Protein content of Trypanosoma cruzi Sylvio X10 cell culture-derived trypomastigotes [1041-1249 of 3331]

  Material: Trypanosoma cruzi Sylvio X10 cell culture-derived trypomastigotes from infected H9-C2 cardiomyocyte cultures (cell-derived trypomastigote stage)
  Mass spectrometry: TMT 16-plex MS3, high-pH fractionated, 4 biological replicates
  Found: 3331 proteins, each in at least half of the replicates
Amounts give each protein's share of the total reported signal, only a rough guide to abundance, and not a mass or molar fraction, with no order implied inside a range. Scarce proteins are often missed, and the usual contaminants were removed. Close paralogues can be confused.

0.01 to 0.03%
symbol	accession	name
B3VSM5	B3VSM5	Trans-sialidase
C3747_133g6	A0A2V2W9M9	Putative trans-sialidase, Group V
C3747_136g569c	A0A2V2VYP8	Uncharacterized protein
C3747_140g67	A0A2V2W9G5	RRM domain-containing protein
C3747_148g106	A0A2V2WV18	Uncharacterized protein
C3747_14g96	A0A2V2XHI2	Uncharacterized protein
C3747_155g13	A0A2V2W7J0	Putative aldehyde dehydrogenase
C3747_1g1744c	A0A2V2W210	c-Myc-binding protein
C3747_222g70	A0A2V2VTR0	Cilia- and flagella-associated protein 20
C3747_23g159	A0A2V2UZ68	Histone H2A
C3747_249g4	A0A2V2VKJ6	Uncharacterized protein
C3747_257g6	A0A2V2VL62	Poly(A) polymerase
C3747_25g80	A0A2V2X5G2	hydroxymethylglutaryl-CoA lyase
C3747_2g113	A0A2V2XLQ1	Uncharacterized protein
C3747_35g55	A0A2V2X739	Glutathione synthetase
C3747_36g159	A0A2V2X6V6	Putative prefoldin subunit
C3747_43g94	A0A2V2WYA8	mRNA (guanine-N(7))-methyltransferase
C3747_44g125	A0A2V2WYM9	Uncharacterized protein
C3747_44g21	A0A2V2WX53	Putative cytoplasmic translation machinery associated protein
C3747_451g7	A0A2V2UV04	Putative trans-sialidase, Group II
C3747_4g773	A0A2V2XL94	adenine phosphoribosyltransferase
C3747_55g15	A0A2V2WZG1	Putative ras-related protein RAB5B
C3747_71g797c	A0A2V2W187	Heat shock factor binding protein 1
C3747_73g169	A0A2V2WNC8	Putative TPR-repeat-containing chaperone protein DNAJ
C3747_83g99	A0A2V2WKH2	Putative heat shock protein DNAJ
C3747_92g123	A0A2V2WI21	Alanine--tRNA ligase
C3747_9g66	A0A2V2XGI4	Uncharacterized protein
C4B63_106g72	A0A2V2UUU1	Putative trans-sialidase, Group V
C4B63_10g436	A0A2V2VRG5	Band 7 domain-containing protein
C4B63_10g515	A0A2V2VS38	Intraflagellar transport protein 27
C4B63_11g52	A0A2V2VWG8	Uncharacterized protein
C4B63_127g27	A0A2V2URA9	Cilia- and flagella-associated protein 43
C4B63_128g49	A0A2V2UQA8	RNA helicase
C4B63_13g1060c	A0A2V2VV31	Uncharacterized protein
C4B63_13g189	A0A2V2VNV7	Putative ubiquitin-like protein
C4B63_13g310	A0A2V2VPF1	3-oxoacyl-[acyl-carrier-protein] reductase
C4B63_141g33	A0A2V2UNE5	Putative trans-sialidase, Group I
C4B63_143g25	A0A2V2UNZ9	Putative 60S ribosomal protein L19
C4B63_14g560c	A0A2V2VN16	Large ribosomal subunit protein eL22
C4B63_151g48	A0A2V2UTL0	Putative retrotransposon hot spot (RHS) protein
C4B63_15g158	A0A2V2VQH0	Mucin-associated surface protein (MASP)
C4B63_163g41	A0A2V2UMX1	Putative cysteine proteinase
C4B63_17g25	A0A2V2VKF0	Profilin
C4B63_17g73	A0A2V2VKK1	Protein phosphatase methylesterase 1
C4B63_17g80	A0A2V2VRL9	TNase-like domain-containing protein
C4B63_18g230	A0A2V2VK47	Uncharacterized protein
C4B63_18g29	A0A2V2VJD9	Putative phosphopantothenoylcysteine decarboxylase
C4B63_18g305	A0A2V2VN33	Putative ADP-ribosylation factor-like protein
C4B63_196g30	A0A2V2UKU8	MATH domain-containing protein
C4B63_20g114	A0A2V2VNS1	Putative retrotransposon hot spot (RHS) protein
C4B63_20g226	A0A2V2VP13	Importin N-terminal domain-containing protein
C4B63_236g18	A0A2V2UJ82	Protein kinase A regulatory subunit
C4B63_23g29	A0A2V2VHJ9	RRM domain-containing protein
C4B63_24g304	A0A2V2VHG2	J domain-containing protein
C4B63_25g105	A0A2V2VF05	Putative ATP-dependent helicase
C4B63_27g34	A0A2V2VD54	Mucin-associated surface protein (MASP)
C4B63_282g14	A0A2V2UII5	Tyrosine-protein phosphatase domain-containing protein
C4B63_2g22	A0A2V2W1U7	Nucleoporin
C4B63_2g388	A0A2V2W2G4	Protein HGH1 homolog
C4B63_2g410	A0A2V2W279	Uncharacterized protein
C4B63_2g50	A0A2V2W488	Putative RNA-binding protein
C4B63_2g768	A0A2V2W2Z9	RRM domain-containing protein
C4B63_2g816	A0A2V2W1L0	Uncharacterized protein
C4B63_2g823	A0A2V2W241	short-chain 2-methylacyl-CoA dehydrogenase
C4B63_30g190	A0A2V2VER9	Putative 60S ribosomal protein L23a
C4B63_31g60	A0A2V2VGI1	AP-3 complex subunit delta
C4B63_31g99	A0A2V2VD44	Uncharacterized protein
C4B63_34g317	A0A2V2V951	Uncharacterized protein
C4B63_37g368	A0A2V2V8B0	Proline dehydrogenase
C4B63_38g167	A0A2V2VA51	Putative spermidine synthase
C4B63_38g75	A0A2V2V9T7	Uncharacterized protein
C4B63_40g40	A0A2V2V648	Uncharacterized protein
C4B63_40g91	A0A2V2V921	2-methoxy-6-polyprenyl-1,4-benzoquinol methylase, mitochondrial
C4B63_427g1	A0A2V2UGA4	Ribosome recycling factor domain-containing protein
C4B63_42g178	A0A2V2V7Y8	histidine--tRNA ligase
C4B63_42g187	A0A2V2V5K9	Uncharacterized protein
C4B63_42g192	A0A2V2V5T6	N-acetyltransferase B complex (NatB) non catalytic subunit
C4B63_42g78	A0A2V2V7X3	Succinate dehydrogenase subunit
C4B63_44g193	A0A2V2V3Y7	Putative mitochondrial RNA binding complex 1 subunit
C4B63_45g202	A0A2V2V9V8	Leishmanolysin-like peptidase
C4B63_45g230	A0A2V2V4E3	MPN domain-containing protein
C4B63_47g71	A0A2V2V9A2	Putative Voltage-dependent calcium channel subunit
C4B63_49g71	A0A2V2V4Z1	Flagellar attachment zone protein 1 conserved domain-containing protein
C4B63_4g128	A0A2V2W1Y5	Flagellum attachment zone protein 9
C4B63_4g171	A0A2V2VZS5	Putative enoyl-CoA hydratase, mitochondrial
C4B63_4g322	A0A2V2W243	Putative tubulin cofactor C domain-containing protein RP2
C4B63_4g433	A0A2V2W1Q9	EF-hand domain-containing protein
C4B63_4g533	A0A2V2VY64	RING-type domain-containing protein
C4B63_4g67	A0A2V2VYK1	Transmembrane protein
C4B63_52g93	A0A2V2V7G2	Putative trans-sialidase
C4B63_56g148c	A0A2V2UTU6	Uncharacterized protein
C4B63_61g72	A0A2V2V1E6	Uncharacterized protein
C4B63_69g19	A0A2V2UZJ8	Exopolyphosphatase
C4B63_6g409	A0A2V2VZ22	Uncharacterized protein
C4B63_6g572	A0A2V2VZA6	Putative 5'-3' exoribonuclease A
C4B63_6g98	A0A2V2VW64	RNA uridylyltransferase
C4B63_7g404	A0A2V2VX76	Putative Cytoplasmic dynein 2 heavy chain (DYNC2H1)
C4B63_81g42	A0A2V2V0Q8	Transmembrane emp24 domain-containing protein
C4B63_8g54	A0A2V2VWE7	Uncharacterized protein
C4B63_93g71	A0A2V2UVX0	Putative soluble N-ethylmaleimide sensitive factor (NSF) attachment protein
C4B63_97g25	A0A2V2UT39	EF-hand domain-containing protein
C4B63_9g1532c	A0A2V2VT28	Transmembrane protein
C4B63_9g244	A0A2V2VTN0	GMP phosphodiesterase delta subunit domain-containing protein
C4B63_9g272	A0A2V2VSZ9	Putative NUP-1 protein
cha	Q966X9	Chagasin
ECC02_002029	A0A7J6YE88	Trypanosoma Tc-38 (p38) protein domain-containing protein
ECC02_003643	A0A7J6Y9D1	UBA domain-containing protein
ECC02_006509	A0A7J6Y112	Uncharacterized protein
ECC02_006646	A0A7J6Y0W8	AMP-dependent synthetase/ligase domain-containing protein
ECC02_007536	A0A7J6XYA0	Uncharacterized protein
GalE	Q7YZA8	UDP-glucose 4-epimerase
MOQ_000339	K2NWK1	Malic enzyme
MOQ_000828	K2NVE2	Retrotransposon hot spot (RHS) protein, putative
MOQ_001105	K2NLQ2	60S ribosomal protein L7, putative
MOQ_001192	K2NLJ5	Proteasome subunit beta
MOQ_001404	K2PBA2	Cullin 2, putative
MOQ_003329	K2NUZ6	Proteasome regulatory non-ATPase subunit 11
MOQ_007661	K2M118	Phospholipid/glycerol acyltransferase domain-containing protein
p23B	A0A2V2V721	p23B protein
Q9XY64	Q9XY64	p28 protein
sca1	O96608	Calcium-transporting ATPase
Tc00.1047053462761.10	Q4CMP1	Leishmanolysin-like peptidase
Tc00.1047053503459.10	Q4CMA4	Sperm microtubule inner protein 1 C-terminal domain-containing protein
Tc00.1047053503697.70	Q4DKF8	Uncharacterized protein
Tc00.1047053503703.40	Q4D867	Uncharacterized protein
Tc00.1047053503983.20	Q4CN40	Dihydroxyacetone kinase 1-like, putative
Tc00.1047053506235.10	Q4CSK4	Eukaryotic translation initiation factor 5B
Tc00.1047053506583.60	Q4CWR1	Elongation factor G, mitochondrial
Tc00.1047053506821.100	Q4DNN5	Nudix hydrolase domain-containing protein
Tc00.1047053506895.10	Q4D271	Band 7 domain-containing protein
Tc00.1047053507083.109	Q4DPM2	N-terminal region of Chorein, a TM vesicle-mediated sorter family protein
Tc00.1047053507811.30	Q4DDP2	ATP-dependent RNA helicase
Tc00.1047053508551.20	Q4CQG0	40S ribosomal protein S12
Tc00.1047053508593.110	Q4DMV7	Arginine N-methyltransferase, putative
Tc00.1047053508637.150	Q4DLI2	Ribonuclease L inhibitor, putative
Tc00.1047053508661.20	Q4CX04	Ubiquitin-ribosomal protein eL40 fusion protein
Tc00.1047053508667.49	Q4CU12	Small nuclear ribonucleoprotein Sm D2
Tc00.1047053509429.110	Q4E0L9	Proteasome subunit beta
Tc00.1047053509513.10	Q4CSG5	Trans-sialidase, putative
Tc00.1047053509563.30	Q4D008	Dynein assembly factor with WD repeat domains 1
Tc00.1047053509671.90	Q4DJZ3	COP-coated vesicle membrane protein gp25L, putative
Tc00.1047053509719.40	Q4D7J7	Cytochrome P450, putative
Tc00.1047053509749.33	Q4CPD8	60S ribosomal protein L29
Tc00.1047053510355.269	Q4DXF7	Cytochrome b5, putative
Tc00.1047053510525.40	Q4D6W5	Uncharacterized protein
Tc00.1047053511293.50	Q4DDL0	Kinesin, putative
Tc00.1047053511583.40	Q4CVF7	Tricarboxylate carrier, putative
Tc00.1047053511727.160	Q4DY42	RRM domain-containing protein
Tc00.1047053511911.110	Q4DQV2	ATP-dependent RNA helicase
tcact1	Q8WTN6	aspartate carbamoyltransferase
TCDM_00051	V5BT82	Ubiquinone biosynthesis O-methyltransferase, mitochondrial
TCDM_00206	V5BY63	Pentacotripeptide-repeat region of PRORP domain-containing protein
TCDM_00228	V5BD26	galactokinase
TCDM_00294	V5DTW1	Peptidyl-prolyl cis-trans isomerase
TCDM_00642	V5BWB7	methylcrotonoyl-CoA carboxylase
TCDM_00682	V5C1B1	Sister chromatid cohesion protein
TCDM_00683	V5BRU2	MIF4G domain-containing protein
TCDM_00869	V5BVY2	Aspartate aminotransferase
TCDM_00896	V5BAW3	Enkurin domain-containing protein
TCDM_01002	V5C089	Serine/threonine protein phosphatase 2A regulatory subunit
TCDM_01047	V5DS69	Enkurin domain-containing protein
TCDM_01419	V5BYW3	TOG domain-containing protein
TCDM_01472	V5BYZ6	RING-type domain-containing protein
TCDM_01596	V5BP91	Cilia- and flagella-associated protein 91
TCDM_01857	V5BT28	Serine-threonine dehydratase
TCDM_02662	V5BVG4	Leucine-rich repeat protein (LRRP)
TCDM_02777	V5DLV2	Regulatory subunit of protein kinase a-like protein
TCDM_02821	V5BV46	Thiolase protein-like protein
TCDM_02831	V5BV57	glucose-6-phosphate 1-epimerase
TCDM_02885	V5BUT4	Phosphoribosylpyrophosphate synthetase
TCDM_02958	V5B4S9	Membrane associated protein
TCDM_03738	V5DJB6	EF-hand domain-containing protein
TCDM_04049	V5BM81	DUF1479 domain protein
TCDM_04375	V5DHW8	non-specific serine/threonine protein kinase
TCDM_04619	V5BKK3	BAR domain-containing protein
TCDM_04657	V5BQ54	Mitochondrial processing peptidase alpha subunit
TCDM_05191	V5AZ80	Thioredoxin domain-containing protein
TCDM_05593	V5BDR4	DUF4833 domain-containing protein
TCDM_05794	V5AXY2	Proteasome regulatory non-ATPase subunit 7
TCDM_05804	V5AXZ0	Intergrin alpha chain protein
TCDM_05985	V5BHP4	Nucleoporin
TCDM_06638	V5BGC6	Fe2OG dioxygenase domain-containing protein
TCDM_06816	V5DBS9	Nucleoporin
TCDM_06989	V5BAU6	U-box domain-containing protein
TCDM_07303	V5BJB7	SET domain-containing protein
TCDM_07535	V5BIS2	Uncharacterized protein
TCDM_07774	V5B988	UV excision repair protein RAD23
TCDM_08152	V5D8X6	Trans-sialidase
TCDM_08270	V5B836	inositol-3-phosphate synthase
TCDM_08350	V5ASG2	Acetyl-coenzyme A synthetase
TCDM_08498	V5BC49	Ubiquitin-like domain-containing protein
TCDM_08678	V5D7N3	Uncharacterized protein
TCDM_08833	V5BBE7	ODAD1 central coiled coil region domain-containing protein
TCDM_08893	V5BFW1	Aminoglycoside phosphotransferase domain-containing protein
TCDM_09445	V5D5S2	protein-serine/threonine phosphatase
TCDM_10151	V5D424	Mitochondrial RNA binding protein
TCDM_10234	V5B818	Trans-sialidase
TCDM_11146	V5AKS5	Proteasome 26S non-ATPase subunit 9
TCDM_11736	V5AJB0	Uncharacterized protein
TCDM_12557	V5CKM9	N-acetyltransferase domain-containing protein
TCDM_12876	V5AK68	Kinesin
TCDM_13030	V5AJR1	Trans-sialidase
TCDM_13853	V5B1H0	Signal peptidase complex catalytic subunit SEC11
TCDM_13942	V5BSX5	Dynein light chain
TCDM_14097	V5BMY2	EF-hand domain-containing protein
TCDM_14108	V5BDI9	Arf-GAP domain-containing protein
TCDM_14191	V5BU68	Ribosomal protein L37
TCDM_14309	V5BLK4	Small ubiquitin protein
TCDM_14496	V5BPW0	Bromo domain-containing protein